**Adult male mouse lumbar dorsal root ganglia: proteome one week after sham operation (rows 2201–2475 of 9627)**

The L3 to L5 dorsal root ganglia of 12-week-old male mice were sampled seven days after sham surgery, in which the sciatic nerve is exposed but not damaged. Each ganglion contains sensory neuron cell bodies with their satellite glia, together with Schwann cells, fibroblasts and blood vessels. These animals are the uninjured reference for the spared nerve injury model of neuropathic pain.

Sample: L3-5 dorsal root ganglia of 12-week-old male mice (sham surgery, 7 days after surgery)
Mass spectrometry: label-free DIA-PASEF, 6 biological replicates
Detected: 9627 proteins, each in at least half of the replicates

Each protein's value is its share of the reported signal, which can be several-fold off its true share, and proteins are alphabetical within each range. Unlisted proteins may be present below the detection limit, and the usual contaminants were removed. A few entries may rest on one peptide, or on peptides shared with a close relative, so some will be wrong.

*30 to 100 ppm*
Abca8a (ABC-type organic anion transporter ABCA8A)
Abcg2 (Broad substrate specificity ATP-binding cassette transporter ABCG2)
Abraxas2 (BRISC complex subunit Abraxas 2)
Acadsb (Short/branched chain specific acyl-CoA dehydrogenase, mitochondrial)
Acp2 (Lysosomal acid phosphatase)
Acp3 (Prostatic acid phosphatase)
Actr10 (Actin-related protein 10)
Adsl (Adenylosuccinate lyase)
Adss2 (Adenylosuccinate synthetase isozyme 2)
Ak2 (Adenylate kinase 2, mitochondrial)
Akt1/Akt2/Akt3 (RAC-alpha serine/threonine-protein kinase)
Ank1 (Ankyrin-1)
Ank3 (Ankyrin-3)
Ap4m1 (AP-4 complex subunit mu-1)
Appl1 (DCC-interacting protein 13-alpha)
Aprt (Adenine phosphoribosyltransferase)
Arfgap2 (ADP-ribosylation factor GTPase-activating protein 2)
Arfgef1 (Brefeldin A-inhibited guanine nucleotide-exchange protein 1)
Arfip1 (Arfaptin-1)
Arhgap26 (Rho GTPase-activating protein 26)
Arhgef1 (Rho guanine nucleotide exchange factor 1)
Arl2 (ADP-ribosylation factor-like protein 2)
Arr3 (Arrestin-C)
Atg3 (Ubiquitin-like-conjugating enzyme ATG3)
Atp2b4 (Plasma membrane calcium-transporting ATPase 4)
Atxn2l (Ataxin-2-like protein)
Bag5 (BAG family molecular chaperone regulator 5)
Bag6 (Large proline-rich protein BAG6)
Bin1 (Myc box-dependent-interacting protein 1)
Bpnt2 (Golgi-resident adenosine 3',5'-bisphosphate 3'-phosphatase)
Brap (BRCA1-associated protein)
C4b (Complement C4-B)
Ca1 (Carbonic anhydrase 1)
Calb2 (Calretinin)
Carhsp1 (Calcium-regulated heat stable protein 1)
Cast (Calpastatin)
Ccar2 (Cell cycle and apoptosis regulator protein 2)
Cdc34/Ube2r2 (Ubiquitin-conjugating enzyme E2 R1)
Cdk1/Cdk12/Cdk13/… (Cyclin-dependent kinase 1)
Cdk14 (Cyclin-dependent kinase 14)
Cdkn1b (Cyclin-dependent kinase inhibitor 1B)
Cdr2l (Cerebellar degeneration-related protein 2-like)
Cdv3 (Protein CDV3)
Cep170b (Centrosomal protein of 170 kDa protein B)
Cfd (Complement factor D)
Chmp5 (Charged multivesicular body protein 5)
Chp1 (Calcineurin B homologous protein 1)
Clasp2 (CLIP-associating protein 2)
Clip2 (CAP-Gly domain-containing linker protein 2)
Clpb (Mitochondrial disaggregase)
Clybl (Citramalyl-CoA lyase, mitochondrial)
Cmpk2 (UMP-CMP kinase 2, mitochondrial)
Cnih4 (Protein cornichon homolog 4)
Coq9 (Ubiquinone biosynthesis protein COQ9, mitochondrial)
Cplx2 (Complexin-2)
Cpsf6 (Cleavage and polyadenylation specificity factor subunit 6)
Crat (Carnitine O-acetyltransferase)
Crym (Ketimine reductase mu-crystallin)
Cse1l (Exportin-2)
Cspg4 (Chondroitin sulfate proteoglycan 4)
Ctnnal1 (Alpha-catulin)
Ctsa (Lysosomal protective protein)
Cul1 (Cullin-1)
Cul4b (Cullin-4B)
Cyp51a1 (Lanosterol 14-alpha demethylase)
Czib (CXXC motif containing zinc binding protein)
Dbt (Lipoamide acyltransferase component of branched-chain alpha-keto acid dehydrogenase complex, mitochondrial)
Ddi2 (Protein DDI1 homolog 2)
Dek (Protein DEK)
Dennd4b (DENN domain-containing protein 4B)
Dhrs7 (Dehydrogenase/reductase SDR family member 7)
Dhx30 (ATP-dependent RNA helicase DHX30)
Dis3l2 (DIS3-like exonuclease 2)
Dnajc6/Gak (Auxilin)
Dnajc7 (DnaJ homolog subfamily C member 7)
Dnajc9 (DnaJ homolog subfamily C member 9)
Dock9 (Dedicator of cytokinesis protein 9)
Dpy30 (Protein dpy-30 homolog)
Dus3l (tRNA-dihydrouridine(47) synthase [NAD(P)(+)]-like)
Edc4 (Enhancer of mRNA-decapping protein 4)
Efemp1 (EGF-containing fibulin-like extracellular matrix protein 1)
Egfr (Epidermal growth factor receptor)
Eif1ax (Eukaryotic translation initiation factor 1A, X-chromosomal)
Elmo1/Elmo2 (Engulfment and cell motility protein 1)
Emilin3 (EMILIN-3)
Entpd1 (Ectonucleoside triphosphate diphosphohydrolase 1)
Epn1 (Epsin-1)
Eps15l1 (Epidermal growth factor receptor substrate 15-like 1)
Erc1 (ELKS/Rab6-interacting/CAST family member 1)
Esyt2 (Extended synaptotagmin-2)
Exoc3 (Exocyst complex component 3)
Exosc1 (Exosome complex component CSL4)
Faf2 (FAS-associated factor 2)
Fah (Fumarylacetoacetase)
Fahd2
Fkbp5 (Peptidyl-prolyl cis-trans isomerase FKBP5)
Frmd8 (FERM domain-containing protein 8)
Fry (Protein furry homolog)
Gba1 (Lysosomal acid glucosylceramidase)
Gcat (2-amino-3-ketobutyrate coenzyme A ligase, mitochondrial)
Gemin5 (Gem-associated protein 5)
Ggt7 (Glutathione hydrolase 7)
Git1 (ARF GTPase-activating protein GIT1)
Glipr2 (Golgi-associated plant pathogenesis-related protein 1)
Gna14/Gnaq (Guanine nucleotide-binding protein subunit alpha-14)
Gnb4 (Guanine nucleotide-binding protein subunit beta-4)
Gng12 (Guanine nucleotide-binding protein G(I)/G(S)/G(O) subunit gamma-12)
Golph3 (Golgi phosphoprotein 3)
Gosr2 (Golgi SNAP receptor complex member 2)
Gphn (Gephyrin)
Gpt2 (Alanine aminotransferase 2)
Grk2 (Beta-adrenergic receptor kinase 1)
Gss (Glutathione synthetase)
Gstm2/Gstm4 (Glutathione S-transferase Mu 2)
Gtf2i (General transcription factor II-I)
Hexa (Beta-hexosaminidase subunit alpha)
Hhatl (Protein-cysteine N-palmitoyltransferase HHAT-like protein)
Hspa14 (Heat shock 70 kDa protein 14)
Iba57 (Iron-sulfur cluster assembly factor IBA57, mitochondrial)
Igf2r (Cation-independent mannose-6-phosphate receptor)
Ist1 (IST1 homolog)
Isyna1 (Inositol-3-phosphate synthase 1)
Itpr1/Itpr2/Itpr3 (Inositol 1,4,5-trisphosphate-gated calcium channel ITPR1)
Jakmip1 (Janus kinase and microtubule-interacting protein 1)
Kctd8 (BTB/POZ domain-containing protein KCTD8)
Kif2a (Kinesin-like protein KIF2A)
Kpna1/Kpna6 (Importin subunit alpha-5)
Lactb2 (Endoribonuclease LACTB2)
Lamtor3 (Ragulator complex protein LAMTOR3)
Larp7 (La-related protein 7)
Lars2 (Probable leucine--tRNA ligase, mitochondrial)
Lims1 (LIM and senescent cell antigen-like-containing domain protein 1)
Lman2l (VIP36-like protein)
Lpp (Lipoma-preferred partner homolog)
Lrrc57 (Leucine-rich repeat-containing protein 57)
Mapk9 (Mitogen-activated protein kinase 9)
Mgll (Monoglyceride lipase)
Mob2 (MOB kinase activator 2)
Mob4 (MOB-like protein phocein)
Mpp1 (55 kDa erythrocyte membrane protein)
Mpst (3-mercaptopyruvate sulfurtransferase)
Mthfd1l (Monofunctional C1-tetrahydrofolate synthase, mitochondrial)
Mtx1 (Metaxin-1)
Myadm (Myeloid-associated differentiation marker)
Mybbp1a (Myb-binding protein 1A)
Myh6/Myh7 (Myosin-6)
Naa10/Naa11 (N-alpha-acetyltransferase 10)
Ncald (Neurocalcin-delta)
Ndrg3 (Protein NDRG3)
Ndufv3 (NADH dehydrogenase [ubiquinone] flavoprotein 3, mitochondrial)
Nf1 (Neurofibromin)
Nfs1 (Cysteine desulfurase)
Ngp (Neutrophilic granule protein)
Nherf2 (Na(+)/H(+) exchange regulatory cofactor NHE-RF2)
Nhp2 (H/ACA ribonucleoprotein complex subunit 2)
Nif3l1 (NIF3-like protein 1)
Nop58 (Nucleolar protein 58)
Npc1 (NPC intracellular cholesterol transporter 1)
Nt5c3a (Cytosolic 5'-nucleotidase 3A)
Ntm (Neurotrimin)
Osbp (Oxysterol-binding protein 1)
Osbpl1a (Oxysterol-binding protein-related protein 1)
Oscp1 (Protein OSCP1)
P4ha1 (Prolyl 4-hydroxylase subunit alpha-1)
Pcbd1 (Pterin-4-alpha-carbinolamine dehydratase)
Pcbp4 (Poly(rC)-binding protein 4)
Pcca (Propionyl-CoA carboxylase alpha chain, mitochondrial)
Pcyt2 (Ethanolamine-phosphate cytidylyltransferase)
Pde6d (Retinal rod rhodopsin-sensitive cGMP 3',5'-cyclic phosphodiesterase subunit delta)
Pdlim4 (PDZ and LIM domain protein 4)
Pdlim5 (PDZ and LIM domain protein 5)
Pfdn2 (Prefoldin subunit 2)
Pik3r4 (Phosphoinositide 3-kinase regulatory subunit 4)
Pitpnc1 (Cytoplasmic phosphatidylinositol transfer protein 1)
Plekhb1 (Pleckstrin homology domain-containing family B member 1)
Plp2 (Proteolipid protein 2)
Pmm1 (Phosphomannomutase 1)
Pmm2 (Phosphomannomutase 2)
Pomgnt2 (Protein O-linked-mannose beta-1,4-N-acetylglucosaminyltransferase 2)
Ppp1r18 (Phostensin)
Ppp6c (Serine/threonine-protein phosphatase 6 catalytic subunit)
Prkar1b (cAMP-dependent protein kinase type I-beta regulatory subunit)
Prmt1 (Protein arginine N-methyltransferase 1)
Prpf8 (Pre-mRNA-processing-splicing factor 8)
Prpsap2 (Phosphoribosyl pyrophosphate synthase-associated protein 2)
Prxl2b (Prostamide/prostaglandin F synthase)
Psmb9
Ptgr2 (Prostaglandin reductase 2)
Ptpn11 (Tyrosine-protein phosphatase non-receptor type 11)
Ptpn13 (Tyrosine-protein phosphatase non-receptor type 13)
Ptpn6 (Tyrosine-protein phosphatase non-receptor type 6)
Purg (Purine-rich element-binding protein gamma)
Pycr3 (Pyrroline-5-carboxylate reductase 3)
Rab33b (Ras-related protein Rab-33B)
Rab6b (Ras-related protein Rab-6B)
Rabep1 (Rab GTPase-binding effector protein 1)
Rae1 (mRNA export factor)
Ralb (Ras-related protein Ral-B)
Ranbp2 (E3 SUMO-protein ligase RanBP2)
Rap2a (Ras-related protein Rap-2a)
Rbm14 (RNA-binding protein 14)
Rbx1 (E3 ubiquitin-protein ligase RBX1)
Reep2 (Receptor expression-enhancing protein 2)
Rgs10 (Regulator of G-protein signaling 10)
Rhot1 (Mitochondrial Rho GTPase 1)
Rnf114 (E3 ubiquitin-protein ligase RNF114)
Rnpep (Aminopeptidase B)
Rock2 (Rho-associated protein kinase 2)
Rpe (Ribulose-phosphate 3-epimerase)
Rraga (Ras-related GTP-binding protein A)
Rufy2 (RUN and FYVE domain-containing protein 2)
Samhd1 (Deoxynucleoside triphosphate triphosphohydrolase SAMHD1)
Sardh (Sarcosine dehydrogenase, mitochondrial)
Scamp3 (Secretory carrier-associated membrane protein 3)
Scrn3 (Secernin-3)
Sec23ip (SEC23-interacting protein)
Sec62 (Translocation protein SEC62)
Selenbp1/Selenbp2 (Methanethiol oxidase)
Sf1 (Splicing factor 1)
Sh3glb1 (Endophilin-B1)
Slc12a1/Slc12a2 (Solute carrier family 12 member 1)
Slc12a9 (Solute carrier family 12 member 9)
Slc17a6 (Vesicular glutamate transporter 2)
Slc25a25 (Mitochondrial adenyl nucleotide antiporter SLC25A25)
Smap (Small acidic protein)
Smarcc1/Smarcc2 (SWI/SNF complex subunit SMARCC1)
Smarce1 (SWI/SNF-related matrix-associated actin-dependent regulator of chromatin subfamily E member 1)
Snca (Alpha-synuclein)
Snrpc (U1 small nuclear ribonucleoprotein C)
Snx13 (Sorting nexin-13)
Snx27 (Sorting nexin-27)
Sorbs3 (Vinexin)
Srp54 (Signal recognition particle subunit SRP54)
Srpk1/Srpk2 (SRSF protein kinase 1)
Srpra (Signal recognition particle receptor subunit alpha)
Steap3 (Metalloreductase STEAP3)
Stx8 (Syntaxin-8)
Syt6 (Synaptotagmin-6)
Tapbp (Tapasin)
Tcea1 (Transcription elongation factor A protein 1)
Tdrd3 (Tudor domain-containing protein 3)
Them4 (Acyl-coenzyme A thioesterase THEM4)
Thrap3 (Thyroid hormone receptor-associated protein 3)
Thumpd1 (THUMP domain-containing protein 1)
Tmed5 (Transmembrane emp24 domain-containing protein 5)
Tmem165 (Putative divalent cation/proton antiporter TMEM165)
Tmf1 (TATA element modulatory factor)
Tmod3 (Tropomodulin-3)
Tnpo3 (Transportin-3)
Toe1 (Target of EGR1 protein 1)
Top1 (DNA topoisomerase 1)
Tor1aip1 (Torsin-1A-interacting protein 1)
Trim23 (E3 ubiquitin-protein ligase TRIM23)
Tsr2 (Pre-rRNA-processing protein TSR2 homolog)
Ttc9 (Tetratricopeptide repeat protein 9A)
Tusc3 (Dolichyl-diphosphooligosaccharide--protein glycosyltransferase subunit TUSC3)
Uap1l1 (UDP-N-acetylhexosamine pyrophosphorylase-like protein 1)
Ube2j1 (Ubiquitin-conjugating enzyme E2 J1)
Ublcp1 (Ubiquitin-like domain-containing CTD phosphatase 1)
Ubqln1/Ubqln2 (Ubiquilin-1)
Ubqln2 (Ubiquilin-2)
Ubxn6 (UBX domain-containing protein 6)
Ufc1 (Ubiquitin-fold modifier-conjugating enzyme 1)
Ugt8 (2-hydroxyacylsphingosine 1-beta-galactosyltransferase)
Uqcc1 (Ubiquinol-cytochrome c reductase complex assembly factor 1)
Uqcc2 (Ubiquinol-cytochrome c reductase complex assembly factor 2)
Usp48 (Ubiquitin carboxyl-terminal hydrolase 48)
Vps50 (Syndetin)
Vtn (Vitronectin)
Wdfy3 (WD repeat and FYVE domain-containing protein 3)
Wipi2 (WD repeat domain phosphoinositide-interacting protein 2)
Ykt6 (Synaptobrevin homolog YKT6)
Zeb2 (Zinc finger E-box-binding homeobox 2)
Zmpste24 (CAAX prenyl protease 1 homolog)
Zyx (Zyxin)